## VPS54 (Vacuolar protein sorting-associated protein 54, chloroplastic), Arabidopsis thaliana [F4JT76]

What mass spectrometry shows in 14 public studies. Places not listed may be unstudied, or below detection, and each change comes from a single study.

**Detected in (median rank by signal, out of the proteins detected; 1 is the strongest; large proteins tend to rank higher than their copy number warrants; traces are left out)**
cell suspension culture	rank 1700 of 4800 (1 study)
shoot	rank 2500 of 6100 (2 studies, 2400 to 2700)
root	rank 2900 of 6600 (5 studies, 1700 to 4500)
seedling	rank 2800 of 4700 (5 studies, 1400 to 3000)
seed	rank 3800 of 7800 (1 study)
whole plant	rank 4200 of 8500 (2 studies, 4000 to 4400)

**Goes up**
nitrogen starvation vs control with nitrogen, in atg5 knockout, in Arabidopsis thaliana plants: 1.8× (n=4)

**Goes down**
carbon starvation vs control with carbon, in Arabidopsis thaliana Col-0 plants: 1.6× (n=4)
carbon starvation vs control with carbon, in atg7 knockout, in Arabidopsis thaliana plants: 1.5× (n=4)